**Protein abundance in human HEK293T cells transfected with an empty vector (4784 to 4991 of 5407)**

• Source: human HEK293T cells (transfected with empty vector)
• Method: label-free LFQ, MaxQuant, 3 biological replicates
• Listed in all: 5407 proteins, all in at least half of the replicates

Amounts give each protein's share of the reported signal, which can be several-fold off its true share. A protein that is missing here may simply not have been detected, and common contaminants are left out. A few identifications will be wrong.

ASAP1 (Arf-GAP with SH3 domain, ANK repeat and PH domain-containing protein 1): 14 ppm; ETNK1 (Ethanolamine kinase 1): 14 ppm; CNOT8 (CCR4-NOT transcription complex subunit 8): 14 ppm; ALAD (Delta-aminolevulinic acid dehydratase): 14 ppm; SGO1 (Shugoshin 1): 14 ppm; SLC5A3 (Sodium/myo-inositol cotransporter): 14 ppm; VAMP4 (Vesicle-associated membrane protein 4): 14 ppm; MYO5A (Unconventional myosin-Va): 14 ppm; SIRT6 (NAD-dependent protein deacylase sirtuin-6): 14 ppm; RBM24/RBM38 (RNA-binding protein 24): 14 ppm; PCIF1 (mRNA (2'-O-methyladenosine-N(6)-)-methyltransferase): 14 ppm; MTMR14 (Phosphatidylinositol-3,5-bisphosphate 3-phosphatase MTMR14): 14 ppm; CREB5 (Cyclic AMP-responsive element-binding protein 5): 14 ppm; POP5 (Ribonuclease P/MRP protein subunit POP5): 14 ppm; VPS50 (Syndetin): 14 ppm; ZMYM1 (Zinc finger MYM-type protein 1): 14 ppm; SFXN2 (Sideroflexin-2): 14 ppm; PPFIBP1 (Liprin-beta-1): 14 ppm; UBE3D (E3 ubiquitin-protein ligase E3D): 14 ppm; HOMER1 (Homer protein homolog 1): 14 ppm; AACS (Acetoacetyl-CoA synthetase): 14 ppm; GFM2 (Ribosome-releasing factor 2, mitochondrial): 14 ppm; GLT8D1 (Glycosyltransferase 8 domain-containing protein 1): 14 ppm; ATG2A (Autophagy-related protein 2 homolog A): 14 ppm; LHPP (Phospholysine phosphohistidine inorganic pyrophosphate phosphatase): 14 ppm; RFX5 (DNA-binding protein RFX5): 14 ppm; ERLEC1 (Endoplasmic reticulum lectin 1): 14 ppm; FRA10AC1 (Protein FRA10AC1): 14 ppm; FBXO3 (F-box only protein 3): 14 ppm.
PCYT2 (Ethanolamine-phosphate cytidylyltransferase): 14 ppm; ITFG2 (KICSTOR complex protein ITFG2): 14 ppm; FYN (Tyrosine-protein kinase Fyn): 14 ppm; TOR3A (Torsin-3A): 14 ppm; PCYOX1L (Prenylcysteine oxidase 1-like): 14 ppm; TMEM41A (Transmembrane protein 41A): 14 ppm; SEPSECS (O-phosphoseryl-tRNA(Sec) selenium transferase): 14 ppm; SUOX (Sulfite oxidase, mitochondrial): 14 ppm; YBEY (Endoribonuclease YbeY): 14 ppm; NEK1 (Serine/threonine-protein kinase Nek1): 14 ppm; PPP3CB (Serine/threonine-protein phosphatase 2B catalytic subunit beta isoform): 14 ppm; MRTFA (Myocardin-related transcription factor A): 14 ppm; HELZ (Probable helicase with zinc finger domain): 14 ppm; SDSL (Serine dehydratase-like): 14 ppm; TRIM2 (Tripartite motif-containing protein 2): 14 ppm; PEX16 (Peroxisomal membrane protein PEX16): 14 ppm; PPOX (Protoporphyrinogen oxidase): 14 ppm; OMA1 (Metalloendopeptidase OMA1, mitochondrial): 14 ppm; LAMC1 (Laminin subunit gamma-1): 14 ppm; METAP1D (Methionine aminopeptidase 1D, mitochondrial): 14 ppm; PBX2 (Pre-B-cell leukemia transcription factor 2): 14 ppm; XXYLT1 (Xyloside xylosyltransferase 1): 14 ppm; TRAPPC6B (Trafficking protein particle complex subunit 6B): 14 ppm; NRDE2 (Nuclear exosome regulator NRDE2): 14 ppm; TOP3A (DNA topoisomerase 3-alpha): 14 ppm; TAF8 (Transcription initiation factor TFIID subunit 8): 14 ppm; MEX3C (RNA-binding E3 ubiquitin-protein ligase MEX3C): 14 ppm; STK11IP (Serine/threonine-protein kinase 11-interacting protein): 14 ppm; HERC5 (E3 ISG15--protein ligase HERC5): 14 ppm.
DDHD2 (Triacylglycerol hydrolase DDHD2): 14 ppm; MAN1B1 (Endoplasmic reticulum mannosyl-oligosaccharide 1,2-alpha-mannosidase): 14 ppm; TNFRSF10B (Tumor necrosis factor receptor superfamily member 10B): 14 ppm; TOP3B (DNA topoisomerase 3-beta-1): 14 ppm; PPP4R3B (Serine/threonine-protein phosphatase 4 regulatory subunit 3B): 14 ppm; TUBB3 (Tubulin beta-3 chain): 14 ppm; NUMBL (Numb-like protein): 14 ppm; ORC6 (Origin recognition complex subunit 6): 14 ppm; TGFBRAP1 (Transforming growth factor-beta receptor-associated protein 1): 14 ppm; DDX28 (Probable ATP-dependent RNA helicase DDX28): 14 ppm; GSDME (Gasdermin-E): 14 ppm; CIAO3 (Cytosolic iron-sulfur assembly component 3): 14 ppm; ABL2 (Tyrosine-protein kinase ABL2): 14 ppm; ROBO1 (Roundabout homolog 1): 14 ppm; SHCBP1 (SHC SH2 domain-binding protein 1): 13 ppm; RAP2A (Ras-related protein Rap-2a): 13 ppm; KDM1B (Lysine-specific histone demethylase 2): 13 ppm; GMEB2 (Glucocorticoid modulatory element-binding protein 2): 13 ppm; USP13 (Ubiquitin carboxyl-terminal hydrolase 13): 13 ppm; MTMR3 (Phosphatidylinositol-3,5-bisphosphate 3-phosphatase MTMR3): 13 ppm; GUF1 (Translation factor GUF1, mitochondrial): 13 ppm; KIRREL1 (Kin of IRRE-like protein 1): 13 ppm; GAB1 (GRB2-associated-binding protein 1): 13 ppm; CNOT4 (CCR4-NOT transcription complex subunit 4): 13 ppm; MAN1A2 (Mannosyl-oligosaccharide 1,2-alpha-mannosidase IB): 13 ppm; RASA2 (Ras GTPase-activating protein 2): 13 ppm; TSEN54 (tRNA-splicing endonuclease subunit Sen54): 13 ppm; CTU1 (Cytoplasmic tRNA 2-thiolation protein 1): 13 ppm; MED25 (Mediator of RNA polymerase II transcription subunit 25): 13 ppm.
WDR91 (WD repeat-containing protein 91): 13 ppm; BCL9 (B-cell CLL/lymphoma 9 protein): 13 ppm; PKP2 (Plakophilin-2): 13 ppm; FAM120B (Constitutive coactivator of peroxisome proliferator-activated receptor gamma): 13 ppm; FUCA2 (Plasma alpha-L-fucosidase): 13 ppm; TAF4 (Transcription initiation factor TFIID subunit 4): 13 ppm; SMARCAL1 (SWI/SNF-related matrix-associated actin-dependent regulator of chromatin subfamily A-like protein 1): 13 ppm; YEATS2 (YEATS domain-containing protein 2): 13 ppm; SNX7 (Sorting nexin-7): 13 ppm; TMLHE (Trimethyllysine dioxygenase, mitochondrial): 13 ppm; CENPU (Centromere protein U): 13 ppm; ELP6 (Elongator complex protein 6): 13 ppm; GPATCH1 (G patch domain-containing protein 1): 13 ppm; HYCC1 (Hyccin): 13 ppm; NAA40 (N-alpha-acetyltransferase 40): 13 ppm; PRDM10 (PR domain zinc finger protein 10): 13 ppm; RASAL2 (Ras GTPase-activating protein nGAP): 13 ppm; GGT7 (Glutathione hydrolase 7): 13 ppm; WDR62 (WD repeat-containing protein 62): 13 ppm; BRMS1L (Breast cancer metastasis-suppressor 1-like protein): 13 ppm; ARHGAP19 (Rho GTPase-activating protein 19): 13 ppm; CRTC3 (CREB-regulated transcription coactivator 3): 13 ppm; STX2 (Syntaxin-2): 13 ppm; RP9 (Retinitis pigmentosa 9 protein): 13 ppm; OXLD1 (Oxidoreductase-like domain-containing protein 1): 13 ppm; DCP2 (m7GpppN-mRNA hydrolase): 13 ppm; BRD1 (Bromodomain-containing protein 1): 13 ppm; HDAC3 (Histone deacetylase 3): 13 ppm; BORCS7 (BLOC-1-related complex subunit 7): 13 ppm.
RALGPS2 (Ras-specific guanine nucleotide-releasing factor RalGPS2): 13 ppm; COMTD1 (Catechol O-methyltransferase domain-containing protein 1): 13 ppm; PLCG2 (1-phosphatidylinositol 4,5-bisphosphate phosphodiesterase gamma-2): 13 ppm; ATR (Serine/threonine-protein kinase ATR): 13 ppm; N4BP1 (NEDD4-binding protein 1): 13 ppm; ZBTB11 (Zinc finger and BTB domain-containing protein 11): 13 ppm; PAX6 (Paired box protein Pax-6): 13 ppm; NECTIN3 (Nectin-3): 13 ppm; SIRT2 (NAD-dependent protein deacetylase sirtuin-2): 13 ppm; GHDC (GH3 domain-containing protein): 13 ppm; TFAP4 (Transcription factor AP-4): 13 ppm; AURKA (Aurora kinase A): 13 ppm; ZNF48 (Zinc finger protein 48): 13 ppm; POLG (DNA polymerase subunit gamma-1): 13 ppm; UNC119 (Protein unc-119 homolog A): 13 ppm; OSGEPL1 (tRNA N6-adenosine threonylcarbamoyltransferase, mitochondrial): 13 ppm; DPH1 (2-(3-amino-3-carboxypropyl)histidine synthase subunit 1): 13 ppm; CAMSAP3 (Calmodulin-regulated spectrin-associated protein 3): 13 ppm; RNF169 (E3 ubiquitin-protein ligase RNF169): 13 ppm; SLC30A6 (Zinc transporter 6): 13 ppm; SLC44A1 (Choline transporter-like protein 1): 13 ppm; ATG2B (Autophagy-related protein 2 homolog B): 12 ppm; DMD (Dystrophin): 12 ppm; MTMR6 (Phosphatidylinositol-3,5-bisphosphate 3-phosphatase MTMR6): 12 ppm; DYNC2I2 (Cytoplasmic dynein 2 intermediate chain 2): 12 ppm; MAD2L1BP (MAD2L1-binding protein): 12 ppm; TCP11L1 (T-complex protein 11-like protein 1): 12 ppm; LRIF1 (Ligand-dependent nuclear receptor-interacting factor 1): 12 ppm; XPR1 (Solute carrier family 53 member 1): 12 ppm.
DERPC (Decreased expression in renal and prostate cancer protein): 12 ppm; ERO1B (ERO1-like protein beta): 12 ppm; SLC4A2 (Anion exchange protein 2): 12 ppm; MRPL52 (Large ribosomal subunit protein mL52): 12 ppm; CAPN7 (Calpain-7): 12 ppm; POGLUT2 (Protein O-glucosyltransferase 2): 12 ppm; KNSTRN (Small kinetochore-associated protein): 12 ppm; AKTIP (AKT-interacting protein): 12 ppm; IGF1R (Insulin-like growth factor 1 receptor): 12 ppm; SORBS3 (Vinexin): 12 ppm; RPS6KA5 (Ribosomal protein S6 kinase alpha-5): 12 ppm; SMG5 (Nonsense-mediated mRNA decay factor SMG5): 12 ppm; TTL (Tubulin--tyrosine ligase): 12 ppm; DNAJC1 (DnaJ homolog subfamily C member 1): 12 ppm; EPHX2 (Bifunctional epoxide hydrolase 2): 12 ppm; KAT6A (Histone acetyltransferase KAT6A): 12 ppm; DOCK11 (Dedicator of cytokinesis protein 11): 12 ppm; ZKSCAN4 (Zinc finger protein with KRAB and SCAN domains 4): 12 ppm; PHRF1 (PHD and RING finger domain-containing protein 1): 12 ppm; ACTR8 (Actin-related protein 8): 12 ppm; HSPA12A (Heat shock 70 kDa protein 12A): 12 ppm; EHD3 (EH domain-containing protein 3): 12 ppm; NEDD4 (E3 ubiquitin-protein ligase NEDD4): 12 ppm; DUS2 (tRNA-dihydrouridine(20) synthase [NAD(P)+]-like): 12 ppm; ITGA2 (Integrin alpha-2): 12 ppm; MEX3A (RNA-binding protein MEX3A): 12 ppm; PRMT9 (Protein arginine N-methyltransferase 9): 12 ppm; MRPL10 (Large ribosomal subunit protein uL10m): 12 ppm; ZNF362 (Zinc finger protein 362): 12 ppm.
SENP1 (Sentrin-specific protease 1): 12 ppm; MSL1 (Male-specific lethal 1 homolog): 12 ppm; HLCS (Biotin--protein ligase): 12 ppm; FLRT3 (Leucine-rich repeat transmembrane protein FLRT3): 12 ppm; HEATR5B (HEAT repeat-containing protein 5B): 12 ppm; CARMIL1 (F-actin-uncapping protein LRRC16A): 12 ppm; TERF1 (Telomeric repeat-binding factor 1): 12 ppm; ATM (Serine-protein kinase ATM): 12 ppm; CAMSAP1 (Calmodulin-regulated spectrin-associated protein 1): 12 ppm; FAM76A (Protein FAM76A): 12 ppm; PAN2 (PAN2-PAN3 deadenylation complex catalytic subunit PAN2): 12 ppm; PRKD1 (Serine/threonine-protein kinase D1): 12 ppm; KEAP1 (Kelch-like ECH-associated protein 1): 12 ppm; EPB41L5 (Band 4.1-like protein 5): 12 ppm; ZDHHC5 (Palmitoyltransferase ZDHHC5): 12 ppm; ITGB3BP (Centromere protein R): 12 ppm; CCDC85C (Coiled-coil domain-containing protein 85C): 12 ppm; DNMT3A (DNA (cytosine-5)-methyltransferase 3A): 12 ppm; TDRD3 (Tudor domain-containing protein 3): 12 ppm; TENT4B (Terminal nucleotidyltransferase 4B): 12 ppm; ARMC9 (LisH domain-containing protein ARMC9): 12 ppm; NEO1 (Neogenin): 12 ppm; SYNRG (Synergin gamma): 12 ppm; ZFC3H1 (Zinc finger C3H1 domain-containing protein): 12 ppm; MKLN1 (Muskelin): 12 ppm; GNPDA2 (Glucosamine-6-phosphate deaminase 2): 12 ppm; COQ7 (NADPH-dependent 3-demethoxyubiquinone 3-hydroxylase, mitochondrial): 12 ppm; CLYBL (Citramalyl-CoA lyase, mitochondrial): 12 ppm; PPP1R21 (Protein phosphatase 1 regulatory subunit 21): 12 ppm.
BORCS6 (BLOC-1-related complex subunit 6): 12 ppm; CENPC (Centromere protein C): 12 ppm; LRRC41 (Leucine-rich repeat-containing protein 41): 12 ppm; TAF5L (TAF5-like RNA polymerase II p300/CBP-associated factor-associated factor 65 kDa subunit 5L): 12 ppm; BRCA1 (Breast cancer type 1 susceptibility protein): 12 ppm.